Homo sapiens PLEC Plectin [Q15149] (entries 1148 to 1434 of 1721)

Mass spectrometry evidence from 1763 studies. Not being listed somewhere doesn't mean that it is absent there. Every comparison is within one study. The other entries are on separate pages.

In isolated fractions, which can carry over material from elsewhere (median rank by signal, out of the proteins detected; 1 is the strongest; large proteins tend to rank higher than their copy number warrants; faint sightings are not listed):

frontal cortex, sarkosyl-insoluble fraction [#150 of 1400 (2 studies, 2 to 290)]
kidney organoids, extracellular matrix [#230 of 3500 (1 study)]
MIA PaCa-2 cells, membranes [#190 of 2300 (1 study)]
MCF7 cells, membrane and organelle fraction [#170 of 1800 (1 study)]
brain, total lysate [#130 of 1100 (1 study)]
pancreatic cells, culture medium [#78 of 370 (1 study)]
trophectoderm stem cells, extracellular vesicles [#190 of 2300 (1 study)]
MIHA cells, extracellular vesicles [#180 of 1800 (1 study)]
cingulate gyrus, sarkosyl-insoluble fraction [#140 of 1100 (1 study)]
N/TERT keratinocytes, cell surface [#220 of 2800 (1 study)]
brain tumor, extracellular matrix [#77 of 340 (1 study)]
HCT116 cells, mitochondria [#180 of 1900 (2 studies, 120 to 240)]
HEK293F cells, nucleus [#310 of 5100 (1 study)]
myoblasts, membranes [#240 of 3000 (1 study)]
U937 cells, culture medium [#200 of 2100 (1 study)]
16HBE14o- cells, microvesicles [#270 of 3800 (1 study)]
CD4+ T cells, cell surface [#89 of 420 (1 study)]
fibroblasts, culture medium [#140 of 970 (2 studies, 68 to 210)]
Caco-2 cells, culture medium [#210 of 2200 (1 study)]
AGS cells, extracellular vesicles (Homo sapiens with Helicobacter pylori) [#180 of 1600 (1 study)]
RKO cells, culture medium [#220 of 2200 (1 study)]
Brodmann area 39 cortex, sarkosyl-insoluble fraction [#160 of 1200 (1 study)]
HepaRG cells, culture medium [#120 of 640 (1 study)]
cardiac progenitor cells, extracellular vesicles [#150 of 1100 (1 study)]
caudate nucleus, extracellular vesicles [#140 of 840 (1 study)]
glioblastoma cells, mitochondria-associated membranes [#410 of 7500 (1 study)]
adipose-derived stem cells, culture medium [#130 of 700 (1 study)]
U2OS cells, chromatin [#300 of 3600 (2 studies, 14 to 590)]
MDA-MB-231 cells, extracellular vesicles [#220 of 1900 (5 studies, 180 to 460)]
aorta, heparin cation exchange peak [#220 of 1900 (1 study)]
HEK293T cells, REEP5-positive ER membrane vesicles [#320 of 3700 (1 study)]
Huh7 cells, polysomes [#180 of 1100 (1 study)]
endothelial cell-pericyte junctions, cell-cell junctions [#140 of 630 (1 study)]
MDA-MB-231 cells, cytosol [#370 of 4200 (1 study)]
cancer-associated fibroblasts, culture medium [#120 of 440 (1 study)]
HIPEC cells, extracellular vesicles (Homo sapiens with Human betaherpesvirus 5) [#280 of 2300 (1 study)]
aorta, anion exchange late peak [#200 of 1200 (1 study)]
16HBE14o- cells, microvesicles (Homo sapiens with Mycobacteroides abscessus) [#400 of 4500 (1 study)]
AGS cells, extracellular vesicles [#230 of 1400 (1 study)]
MCF10A cells, extracellular vesicles [#270 of 2100 (1 study)]
DOK cells, migrasomes [#290 of 2300 (1 study)]
aorta, whole extract [#210 of 1200 (1 study)]
aortic valve, extracellular vesicles [#190 of 900 (1 study)]
BxPC-3 cells, extracellular vesicles [#380 of 3600 (2 studies, 31 to 730)]
cerebral cortex, synaptosomes [#190 of 840 (1 study)]
H69AR cells, membranes [#190 of 830 (1 study)]
breast adipose tissue, extracellular vesicles [#310 of 2300 (1 study)]
lung, soluble fraction [#320 of 2300 (1 study)]
HL-60 cells, SMA-resistant membranes [#250 of 1400 (1 study)]
HAP1 cells, nucleus [#340 of 2400 (1 study)]
prefrontal cortex, extracellular vesicles [#200 of 820 (1 study)]
PANC-1 cells, cell surface [#270 of 1400 (1 study)]
skin, amyloid fibril extract [#320 of 1900 (1 study)]
lung adenocarcinoma cell lines, membranes [#360 of 2200 (1 study)]
HIPEC cells, extracellular vesicles [#360 of 2200 (1 study)]
MDA-MB-231 cells, membranes [#510 of 4300 (1 study)]
HEK293 cells, nucleoplasm [#480 of 3700 (2 studies, 360 to 600)]
blood plasma, extracellular vesicles [#410 of 2700 (2 studies, 210 to 620)]
ARH-77 cells, cell surface [#400 of 2500 (1 study)]
neutrophils, cytosol [#320 of 1500 (1 study)]
SH-SY5Y cells, cell surface [#400 of 2300 (1 study)]
MM.1S cells, cell surface [#450 of 2900 (1 study)]
brain white matter, myelin [#560 of 4600 (1 study)]
HFFF-TERT fibroblasts, cell surface [#360 of 1900 (2 studies, 31 to 690)]
kidney organoids, cellular fraction [#550 of 4100 (1 study)]
Jurkat cells, extracellular vesicles [#560 of 4100 (2 studies, 420 to 700)]
monocyte-derived macrophages, culture medium [#270 of 930 (1 study)]
brain, extracellular matrix [#310 of 1200 (1 study)]
rhabdomyosarcoma cells, membranes [#620 of 4500 (1 study)]
SW480 cells, culture medium [#560 of 3700 (2 studies, 74 to 1100)]
breast cancer cell lines, culture medium [#360 of 1500 (1 study)]
aorta, anion exchange early peak [#320 of 1200 (1 study)]
RL95-2 cells, extracellular vesicles [#360 of 1400 (1 study)]
colorectal cancer organoids, culture medium [#570 of 3700 (1 study)]
Caco-2 cells, extracellular vesicles [#400 of 1700 (1 study)]
AC16 cells, extracellular vesicles [#440 of 2000 (1 study)]
U2OS cells, mitochondria-enriched membranes [#620 of 3900 (1 study)]
AMO-1 cells, cell surface [#520 of 2600 (3 studies, 330 to 690)]
umbilical vein endothelial cells, mitochondria [#560 of 2900 (1 study)]
L363 cells, cell surface [#590 of 3000 (1 study)]
induced pluripotent stem cells, culture medium [#460 of 1600 (1 study)]
HF-TERT fibroblasts, cell surface (Homo sapiens with human cytomegalovirus) [#480 of 1700 (1 study)]
EBV B lymphoblastoid cells, cell surface [#630 of 2700 (1 study)]
apoptotic bodies, extracellular vesicles [#570 of 2200 (1 study)]
iPSC-derived cortical neurons, insoluble fraction [#700 of 3200 (1 study)]
HEK293F cells, cytoplasm [#950 of 5700 (1 study)]
HEK293 cells, mitochondria [#740 of 3100 (4 studies, 560 to 2100)]
SK-N-AS cells, plasma membrane [#910 of 4400 (1 study)]
amniotic fluid, extracellular vesicles [#910 of 4100 (2 studies, 860 to 950)]
U2OS cells, mitochondrial membranes [#880 of 3600 (1 study)]
iPSC-derived motor neurons, synaptosomes [#880 of 3300 (1 study)]
HEK293 cells, soluble fraction [#1100 of 4300 (1 study)]
IMR-90 cells, soluble fraction [#2100 of 7100 (1 study)]

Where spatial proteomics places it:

nucleus (UniProt gives cytoplasm and cytoskeleton) [U2OS cells, SGBS preadipocytes]

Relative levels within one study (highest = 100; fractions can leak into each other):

pleura cancer cell lines 100, thyroid cancer cells 98, upper aerodigestive tract cancer cell lines 57, pancreas cancer cell lines 52, down to haematopoietic and lymphoid cancer cell lines 11
HCC1937 cells 100, HCC70 cells 47, SK-BR-3 cells 41, BT-549 cells 37, down to LCC2 cells 29
HCC1143 cells 100, BT-20 cells 97, MDA-MB-157 cells 79, SUM149PT cells 61, down to CAL-51 cells 39
HCC1937 cells 100, MDA-MB-231 cells 56, SUM185PE cells 46, HCC2157 cells 40, down to MDA-MB-453 cells 22
SCC61 cells 100, JSQ-3 cells 76, SQ20B cells 24
neural progenitor cells 100, cortical neurons 11, induced pluripotent stem cells 9
hepatic stellate cells 100, liver sinusoidal endothelial cells 78, hepatocytes 69, Kupffer cells 43
foreskin fibroblasts 100, embryoid bodies 12, induced pluripotent stem cells 12
HT-29 cells 100, RKO cells 27, induced pluripotent stem cells 17
foreskin fibroblasts 100, embryoid bodies 21, embryonic stem cells 19
foreskin fibroblasts 100, embryoid bodies 31, embryonic stem cells 22
EBV B lymphoblastoid cells cell surface 100, RS4;11 cells cell surface 7, REH cells cell surface 7, BEL-1 cells cell surface 4, down to SUP-B15 cells cell surface 3
epidermis 100, stratum corneum 76, subcutis 33, dermis 16
U-937 cells 100, SKM-1 cells 79, OCI-AML2 cells 65, MOLM-13 cells 63, down to RS4;11 cells 6
RPMI-7951 cells 100, A375 cells 39, G-361 cells 36, SK-MEL-3 cells 22, down to SH-4 cells 8
TALL-104 cells 100, TANOUE cells 73, CCRF-SB cells 61, COG-LL-356h cells 56, down to COG-LL-319h cells 11
SU.86.86 cells 100, KYSE-270 cells 41, TT cells 11, COR-L24 cells 1
Hs 766T cells 100, AsPC-1 cells 71, PL45 cells 39, MIA PaCa-2 cells 10
foreskin fibroblasts 100, 2102Ep cells 14, embryonic stem cells 6
spinal cord 100, cerebellar white matter 47, cerebellar cortex 14, medial ganglionic eminence 10, down to cerebral cortex 5
PNT2 cells membranes 100, SK-BR-3 cells membranes 60, Caco-2 cells membranes 33
HUVEC 100, iPSC-derived endothelial cells 72, induced pluripotent stem cells 10
fractions of trophectoderm stem cells: nanovesicles 100, whole 85, extracellular vesicles 14
CAL-33 cells 100, SK-N-AS cells 46, HEK293T cells 4, Jurkat cells 3
skull 100, vertebra 53, pelvis 44
stromal vascular fraction 100, white adipose tissue 85, adipocytes 40
U2OS cells 100, HCT116 cells 42, RPE1 cells 32, HEK293T cells 7
SNU-387 cells 100, HLE cells 60, HLF cells 58, SNU-182 cells 51, down to PLC/PRF/5 cells 11
LPS141 cells 100, NCI-H1975 cells 68, MCF7 cells 48, SK-MEL-147 cells 46, down to Jurkat cells 7
SW1990 cells 100, HPAC cells 85, Panc 10.05 cells 78, AsPC-1 cells 54, down to MIA PaCa-2 cells 18
A549 cells 100, U2OS cells 76, GAMG cells 63, MCF7 cells 37, down to K562 cells 5
SNU-387 cells 100, HLE cells 61, HLF cells 58, SNU-182 cells 52, down to PLC/PRF/5 cells 11
astrocytes 100, GIN8 cells 46, GIN28 cells 45, GIN31 cells 40
astrocytes membranes 100, GIN8 cells membranes 72, GIN28 cells membranes 71, GIN31 cells membranes 38
SK-OV-3 cells 100, KURAMOCHI cells 58, JHOC-5 cells 48, ES-2 cells 35, down to A2780 cells 9
gastric tumor tissue 100, gastric tumor stroma 61, gastric tumor tissue immune cells 23
NOMO-1 cells 100, MOLM-16 cells 38, K562 cells 38
MCF10A cells 100, MDA-MB-231 cells 54, BT-549 cells 26
fractions of MDA-MB-231 cells: small extracellular vesicles 100, blebbisomes 64, large extracellular vesicles 62, motile vesicles 47

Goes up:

BRAF-inhibitor-resistant A375R vs parental A375, both DMSO-treated [BRAF-inhibitor-resistant human A375R melanoma cells selected with PLX4032 vs human A375 melanoma cells]: 2.1x (n=4)
doxycycline-induced EWSR1-FLI1 knockdown vs untreated [human A673 Ewing sarcoma cells with doxycycline-inducible EWSR1-FLI1 shRNA]: 2x (n=3)
osteogenic induction for 14 days vs growth medium (day 0), control shRNA cells [human ASC/TERT1 adipose-derived mesenchymal stem cells carrying a control shRNA vector]: 1.8x (n=3)
24 h after induction vs uninduced, both DMSO vehicle [chromatin fraction of human BLaER1 cells]: 2.6x (n=3)
activated platelet-rich plasma vs platelet-poor plasma [blood plasma fractions of elderly patients after depletion of abundant proteins]: 2.4x (n=32)
3 months postpartum vs third trimester of pregnancy [serum from mothers in a mother-infant cohort]: 1.9x (n=22)
iTreg vs Th0 polarization, both at 5 days [human CD4+ T cells isolated from blood and cultured in vitro]: 1.3x (n=3)
subarachnoid hemorrhage vs control [cerebrospinal fluid from human patients]: 1.8x (n=4)
differentiated cells vs stem cells [differentiated epithelial cells of human colon organoids grown in vitro vs stem cells of human colon organoids grown in vitro]: 1.8x (n=3)
semantic dementia vs non-demented controls [laser-capture microdissected dentate gyrus of human hippocampus]: 1.6x (n=15)
30 days of differentiation vs undifferentiated stem cells [human neocortex-derived neuroepithelial stem cell cultures]: 2.3x (n=3)
60 days of differentiation vs undifferentiated stem cells [human neocortex-derived neuroepithelial stem cell cultures]: 3.6x (n=3)
90 days of differentiation vs undifferentiated stem cells [human neocortex-derived neuroepithelial stem cell cultures]: 3.2x (n=3)
120 days of differentiation vs undifferentiated stem cells [human neocortex-derived neuroepithelial stem cell cultures]: 3.6x (n=2)
embryoid body differentiation vs undifferentiated stem cells [embryoid bodies differentiated from human HS980 embryonic stem cells vs human HS980 embryonic stem cells]: 1.4x (n=3)
Barrett's esophagus vs normal esophagus [esophageal biopsies from humans]: 6x (n=5)
neoplastic parenchyma vs histologically healthy acinar parenchyma [microdissected parenchymal regions of pancreas from pancreatic ductal adenocarcinoma patients]: 2.1x (n=9)
TGFB1 (10 ng/mL, 48 h) vs untreated [human HCCLM3 hepatocellular carcinoma cells]: 1.7x (n=3)
hypoxia (1% O2, 1 week) vs normoxia (21% O2) [human HEK293 wild-type cells]: 1.6x (n=3)
high-dose deoxynivalenol vs DMSO vehicle [differentiated human HepaRG hepatocyte-like cells]: 1.7x (n=4)
day 12 of hepatogenic differentiation vs day 0 undifferentiated [human induced pluripotent stem cells undergoing hepatogenic differentiation]: 3.1x (n=4)
day 12 of HC3X differentiation vs day 0 undifferentiated [human induced pluripotent stem cells undergoing hepatogenic differentiation]: 2.9x (n=4)
day 20 of HC3X differentiation vs day 0 undifferentiated [human induced pluripotent stem cells undergoing hepatogenic differentiation]: 2.3x (n=4)
PHD2 and GSTP1 double knockout vs control [human HT29 colorectal cancer cells]: 1.8x (n=3)
25 µM mitragynine (24 h) vs DMSO vehicle [human HT-29 colorectal adenocarcinoma cells]: 1.5x (n=5)
replicative senescent vs proliferative, both ATP-supplemented [NP-40-soluble fraction of human IMR90 lung fibroblasts]: 1.5x (n=4)
induced hepatocytes vs iPSCs, both control [induced hepatocytes differentiated from human iPSCs in culture vs human induced pluripotent stem cells]: 2.2x (n=5)
Ngn2-induced neurons (18 days) vs hiPSCs [human hiPSC-derived Ngn2-induced neurons vs human hiPSCs]: 1.7x (n=2)
aneurysm tissue without thrombus vs control aorta [infrarenal abdominal aorta tissue from human adults]: 2.1x (n=5)
day 60 vs day 5 of maturation, wild type [human iPSC-derived cardiomyocytes]: 3.1x (n=3)
day 60 vs day 5 of maturation, cTnC D65A mutant [human iPSC-derived cardiomyocytes]: 3.2x (n=3)
iPSC-derived endothelial cells (day 21) vs undifferentiated iPSCs [human iPSC-derived endothelial cells vs human induced pluripotent stem cells]: 7.7x (n=3)
day 17 of differentiation vs day 0 [human induced pluripotent stem cells differentiated into keratinocytes in culture]: 7.1x (n=5)
day 5 vs day 3 of doxycycline-induced NGN3 differentiation [human NGN3-inducible iPSC-derived neurons (NGN3m line) differentiated in culture]: 4.2x (n=3)
day 9 of differentiation vs day 0 iPSCs [human Ff-I01 iPSCs differentiated into hepatocyte-like cells in 2D culture]: 1.4x (n=3)
day 11 of differentiation vs day 0 iPSCs [human Ff-I01 iPSCs differentiated into hepatocyte-like cells in 2D culture]: 2.4x (n=3)
day 13 of differentiation vs day 0 iPSCs [human Ff-I01 iPSCs differentiated into hepatocyte-like cells in 2D culture]: 5.5x (n=3)
day 17 of differentiation vs day 0 iPSCs [human Ff-I01 iPSCs differentiated into hepatocyte-like cells in 2D culture]: 16x (n=2)
day 21 of differentiation vs day 0 iPSCs [human Ff-I01 iPSCs differentiated into hepatocyte-like cells in 2D culture]: 9.2x (n=3)
chronic BRAF-inhibitor resistant vs parental, both DMSO-treated [human K029A melanoma cells]: 5.2x (n=3)
PMA vs untreated, in SNORD127-inactivated cells [human K562 cells with SNORD127 gene inactivated]: 1.9x (n=3)
PMA vs untreated, in SNORD98-inactivated cells [human K562 cells with SNORD98 gene inactivated]: 1.6x (n=4)
PMA vs untreated, in SNORD91A-inactivated cells [human K562 cells with SNORD91A gene inactivated]: 1.9x (n=4)
differentiation day 3 (72 h) vs proliferating myoblasts (day -1) [immortalized human KM155C25 skeletal muscle satellite cells]: 1.4x (n=3)
differentiation day 4 (96 h) vs proliferating myoblasts (day -1) [immortalized human KM155C25 skeletal muscle satellite cells]: 1.5x (n=3)
severe alcohol-related hepatitis vs healthy liver [RIPA-soluble protein fraction of human liver tissue]: 3x (n=11)
alcohol-related cirrhosis vs healthy liver [RIPA-soluble protein fraction of human liver tissue]: 2x (n=11)
severe alcohol-related hepatitis vs alcohol-related cirrhosis [RIPA-soluble protein fraction of human liver tissue]: 1.6x (n=12)
NASH vs healthy liver [liver biopsies from adults]: 7.1x (n=4)
TGF-β1 (10 days) vs untreated [human MCF10A cells]: 1.4x (n=2)
palbociclib (7 days) vs DMSO, in serum-containing medium [human MDA-MB-231 breast cancer cells]: 1.5x (n=2)
palbociclib (7 days) vs DMSO, serum-free medium for the last 24 h [human MDA-MB-231 breast cancer cells]: 1.4x (n=3)
palbociclib (7 days) vs DMSO [serum-free culture medium of human MDA-MB-231 breast cancer cells]: 2x (n=3)
radioresistant vs parental (radiosensitive) [human MDA-MB-231 triple-negative breast cancer cells]: 1.5x (n=3)
doxycycline-induced EWSR1-FLI1 knockdown vs untreated [human MHH-ES-1 Ewing sarcoma cells with doxycycline-inducible EWSR1-FLI1 shRNA]: 1.7x (n=3)
E14 (1 µM, 18 h) vs DMSO [human MM.1S multiple myeloma cells]: 1.5x (n=4)
PMA (96 h) vs untreated [human MO3.13 oligodendroglial cell line]: 1.7x (n=3)
neural progenitor cells vs pluripotent stem cells [neural progenitor cells differentiated from human induced pluripotent stem cells vs human induced pluripotent stem cells]: 9x (n=6)
DOT1L inhibitor plus EZH2 inhibitor vs DMSO [human OCI-Ly18 diffuse large B cell lymphoma cells]: 1.8x (n=4)
pancreatic ductal adenocarcinoma vs normal [formalin-fixed paraffin-embedded pancreas tissue from people]: 5.3x (n=9)
day 59 duct-like organoids vs day 13 pancreatic progenitors [pancreatic cells differentiated in vitro from human embryonic stem cell line HUES8]: 2.6x (n=3)
PC3 prostate cancer cells vs benign RWPE-1 cells, both in MEM [human PC3 prostate cancer cells vs human RWPE-1 benign prostate epithelial cells]: 5.1x (n=3)
prostate cancer (all five grades pooled) vs benign prostatic hyperplasia [prostate tissue from men after radical prostatectomy]: 1.8x (n=5)
doxycycline-induced EWSR1-FLI1 knockdown vs untreated [human RD-ES Ewing sarcoma cells with doxycycline-inducible EWSR1-FLI1 shRNA]: 1.9x (n=3)
day 3 vs day 0 of neuronal induction, 2D culture [human ReNcell neural stem cells differentiated into neurons]: 1.6x (n=2)
day 8 vs day 0 of neuronal induction, 2D culture [human ReNcell neural stem cells differentiated into neurons]: 2.2x (n=2)
day 18 vs day 0 of neuronal induction, 2D culture [human ReNcell neural stem cells differentiated into neurons]: 1.7x (n=2)
vemurafenib-resistant vs vemurafenib-sensitive parental cells [human RKO colon carcinoma cells]: 1.8x (n=7)
CTCF degradation by IAA (48 h) vs untreated [human SEM B-cell acute lymphoblastic leukemia cells carrying an auxin-inducible degron on CTCF]: 1.6x (n=3)
FT671 vs DMSO, undifferentiated [human SH-SY5Y neuroblastoma cells]: 2x (n=3)
retinoic acid then retinoic acid plus TPA in 10% FBS for 6 days vs undifferentiated [human SH-SY5Y neuroblastoma cells]: 1.7x (n=3)
MZ1-resistant vs parental [human SUM159 breast cancer cells]: 1.6x (n=4)
hypoxia vs normoxia, both at pH 6.4 [human SW1222 colorectal cancer cells]: 1.6x (n=3)
acidic pH 6.4 vs pH 7.4, both in hypoxia [human SW1222 colorectal cancer cells]: 1.8x (n=3)
chronic vs acute stimulation at day 6 [in vitro stimulated primary human T cells]: 1.9x (n=3)
semantic dementia vs non-demented controls [laser-microdissected grey matter of temporal cortex from human post-mortem brain]: 2.4x (n=22)
TNF plus cycloheximide (24 h) vs before treatment [culture supernatant of human THP-1 cells]: 2.9x (n=4)
PMA-differentiated M0 macrophages vs undifferentiated THP-1 monocytes [PMA-differentiated human THP-1 macrophages vs human THP-1 cells]: 2.2x (n=3)
squamous cell carcinoma vs basal cell carcinoma [tumour interstitial fluid from human skin tumour biopsies]: 2.5x (n=7)
prostratin vs untreated [human U1 promonocytic cells latently infected with HIV-1]: 1.8x (n=3)
H2O2 (20 min) vs untreated [chromatin fraction of human U2OS cells]: 1.8x (n=4)
H2O2 (60 min) vs untreated [chromatin fraction of human U2OS cells]: 2.1x (n=4)
TNF plus Smac mimetic plus IDN-6556 (7 h) vs untreated [culture supernatant of human U937 cells]: 1.7x (n=4)
TA shRNA knockdown vs no knockdown, both with doxycycline for 9 days [human WaGa Merkel cell carcinoma cells]: 2.4x (n=3)
TA shRNA knockdown vs wild type (10 days) [human WaGa Merkel cell carcinoma cells]: 3.2x (n=3)
MS chronic inactive lesion vs control white matter [laser-microdissected formalin-fixed post-mortem human brain tissue]: 4.4x (n=3)
aging vs control [human WI-38 fibroblast cells]: 1.5x

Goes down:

22Rv1 prostate cancer cells vs benign RWPE-1 cells, both in MEM [human 22Rv1 prostate cancer cells vs human RWPE-1 benign prostate epithelial cells]: 4.4x (n=3)
dBET6-resistant vs parental [human A1847 ovarian cancer cells]: 2x (n=4)
thalidomide-degrader-resistant vs parental [human A1847 ovarian cancer cells]: 1.7x (n=4)
TGS1 knockdown vs control shRNA [human acute myeloid leukaemia cells]: 1.6x (n=3)
EBV infection (2 days) vs uninfected [primary B cells isolated from human peripheral blood and cultured]: 1.7x (n=3)
EBV infection (4 days) vs uninfected [primary B cells isolated from human peripheral blood and cultured]: 2.9x (n=3)
EBV infection (7 days) vs uninfected [primary B cells isolated from human peripheral blood and cultured]: 2.7x (n=3)
EBV infection (14 days) vs uninfected [primary B cells isolated from human peripheral blood and cultured]: 2.5x (n=3)
EBV infection (28 days) vs uninfected [primary B cells isolated from human peripheral blood and cultured]: 2.2x (n=3)
ML-792 (SUMOi) vs DMSO, 24 h after induction [chromatin fraction of human BLaER1 cells]: 1.9x (n=3)
leukocyte adhesion deficiency vs healthy [purified blood neutrophil granulocytes from humans]: 1.7x (n=3)
BT-549 triple-negative breast cancer cells vs non-tumorigenic MCF-10A cells [human BT-549 breast cancer cells vs human MCF-10A breast epithelial cells]: 3.8x (n=9)
SARS-CoV-2 infection (24 h) vs mock [human Calu-3 cells]: 1.4x (n=3)
neurons vs neural progenitor cells [cortical neurons differentiated from human induced pluripotent stem cells vs neural progenitor cells differentiated from human induced pluripotent stem cells]: 6.5x (n=6)
cortical organoids (BrainPhys medium) vs undifferentiated iPSCs [10-week cortical organoids differentiated from human induced pluripotent stem cells vs human induced pluripotent stem cells (UCLiOO017-A-1 line)]: 2.1x (n=3)
conversion into adipocyte-like cells vs non-converted fibroblasts [normal human dermal fibroblasts cultured in vitro]: 1.7x (n=6)
3D bioreactor vs 2D plate culture, exomeres [conditioned medium of human DiFi colorectal cancer cells]: 2.3x (n=3)
HSV-1 infection 72 h vs 0 h [human gingival fibroblasts cultured in vitro]: 1.5x (n=3)
NAA35 knockout vs wild type [human HAP1 cells]: 2.4x (n=4)
cysteine-free medium vs complete medium (24 h) [human HEK293T cells]: 1.8x (n=4)
day 11 vs day 7 of culture [human hematopoietic stem cells cultured ex vivo]: 57x (n=4)
day 1 vs day 0 of neuronal differentiation [H9 human embryonic stem cells differentiating into induced neurons by NGN2 induction]: 1.3x (n=2)
day 2 vs day 0 of neuronal differentiation [H9 human embryonic stem cells differentiating into induced neurons by NGN2 induction]: 1.6x (n=2)
day 7 of neuronal induction vs undifferentiated iPSCs [human iPSC-derived cells carrying doxycycline-inducible NGN2, cultured feeder-free]: 2.2x (n=3)
day 14 of neuronal induction vs undifferentiated iPSCs [human iPSC-derived cells carrying doxycycline-inducible NGN2, cultured feeder-free]: 1.9x (n=3)
day 3 of neuronal differentiation vs undifferentiated iPSCs [human KOLF2.1J iPSCs differentiated into neurons in culture]: 1.8x (n=5)
day 10 of neuronal differentiation vs undifferentiated iPSCs [human KOLF2.1J iPSCs differentiated into neurons in culture]: 1.6x (n=5)
day 14 of neuronal differentiation vs undifferentiated iPSCs [human KOLF2.1J iPSCs differentiated into neurons in culture]: 1.5x (n=5)
day 1 vs day 0 of doxycycline-induced NGN3 differentiation [human NGN3-inducible iPSC-derived neurons (NGN3m line) differentiated in culture]: 2.8x (n=3)
day 3 vs day 0 of doxycycline-induced NGN3 differentiation [human NGN3-inducible iPSC-derived neurons (NGN3m line) differentiated in culture]: 3.4x (n=3)
ATP6V1E1 knockdown vs non-targeting control [lysosomes isolated by Lyso-IP from human K562 CRISPRi cells (total lysosomal extract)]: 5x (n=3)
day 34 vs day 22 of differentiation [kidney organoids differentiated from human induced pluripotent stem cells]: 2.5x (n=3)
LNCaP prostate cancer cells vs benign RWPE-1 cells, both in MEM [human LNCaP prostate cancer cells vs human RWPE-1 benign prostate epithelial cells]: 7.4x (n=3)
large cell neuroendocrine carcinoma vs adenocarcinoma [early-stage non-small cell lung cancer tumours]: 1.6x (n=10)
STARD7 shRNA knockdown vs control shRNA [human MCF7 breast cancer cells]: 1.8x (n=3)
MDA-MB-231 triple-negative breast cancer cells vs non-tumorigenic MCF-10A cells [human MDA-MB-231 breast cancer cells vs human MCF-10A breast epithelial cells]: 1.8x (n=9)
HPV8-E7 wild type vs empty vector [culture supernatant of human N/TERT keratinocytes grown on fibronectin]: 1.6x (n=6)
DOT1L inhibitor plus EZH2 inhibitor vs DMSO [human OCI-Ly8 diffuse large B cell lymphoma cells]: 1.6x (n=4)
wheldone (1 µM, 24 h) vs DMSO [human OV231 ovarian cancer cells]: 2.1x (n=3)
signet ring carcinoma cells vs non-cancerous epithelial cells [laser-microdissected cells from formalin-fixed prostate tissue of a patient with signet ring cell carcinoma]: 1.6x (n=3)
10 µM TBBPS vs DMSO (4 days) [in vitro differentiated human SGBS adipocytes]: 1.6x (n=4)
rosiglitazone vs DMSO (8 days) [in vitro differentiated human SGBS adipocytes]: 1.9x (n=3)
10 µM TBBPS vs DMSO (8 days) [in vitro differentiated human SGBS adipocytes]: 1.7x (n=4)
10 µM TCBPS vs DMSO (8 days) [in vitro differentiated human SGBS adipocytes]: 1.8x (n=4)
differentiated vs undifferentiated, wild type [human SH-SY5Y neuroblastoma cells]: 1.7x (n=3)
differentiation for 10 days vs undifferentiated, wild type [human SH-SY5Y neuroblastoma cells]: 1.9x (n=3)
lesional vs normally looking skin of psoriasis patients [skin biopsies of human volunteers and psoriasis patients]: 1.6x (n=5)
periprosthetic joint infection vs non-infectious arthroplasty failure [sonicate fluid from arthroplasty components removed at revision surgery from people]: 4.8x (n=24)
oxaliplatin vs untreated, both with scramble siRNA [human SW620 colorectal cancer cells]: 1.6x (n=3)
MVA infection (12 h) vs mock-infected (12 h) [PMA-differentiated human THP-1 macrophages]: 1.3x (n=2)
MVA infection with cytosine arabinoside (12 h) vs mock-infected (12 h) [PMA-differentiated human THP-1 macrophages]: 1.3x (n=2)

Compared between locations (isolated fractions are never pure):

embryonal carcinoma cells vs foreskin fibroblasts [Homo sapiens]: 6.7x lower (n=3)
late vs early endosomes, infected without amphotericin B [Homo sapiens A549 cells]: 2.2x lower (n=3)
primary adipocytes vs stromal vascular fraction [Homo sapiens]: 2.6x lower (n=7)
cancer-associated fibroblasts vs cancer cell lines [Homo sapiens]: 4.1x higher (n=3)
P1 subpopulation vs unfractionated bulk sEVs [Homo sapiens cardiac progenitor cells extracellular vesicles]: 3.1x lower (n=4)
membrane/organelle fraction vs cytosol, resting cells [Homo sapiens CD4+ T cells]: 1.5x lower (n=3)
nucleus vs cytoplasm in mock-infected cells [Homo sapiens cultured cells]: 58x higher (n=4)
cultured fibroblasts vs cultured keratinocytes [Homo sapiens]: 3.5x lower (n=5)
supermeres vs extracellular vesicle pellet, 2D culture [conditioned medium of human DiFi colorectal cancer cells]: 2.7x higher (n=3)
embryonic stem cells vs foreskin fibroblasts [Homo sapiens]: 14x lower (n=3)
fibroblasts vs embryonic stem cells [Homo sapiens]: 7.7x higher (n=3)
fibroblasts vs iPSCs [Homo sapiens]: 8.1x higher (n=3)
foreskin fibroblasts vs H9 embryonic stem cells [Homo sapiens]: 5.2x higher (n=3)
foreskin fibroblasts vs HS980 embryonic stem cells [Homo sapiens]: 4.4x higher (n=3)
nuclear vs cytoplasmic fraction, mock-infected [Homo sapiens foreskin fibroblasts]: 4.5x higher (n=3)
tumor cell regions vs cancer-associated fibroblast regions [Homo sapiens]: 1.6x higher (n=3)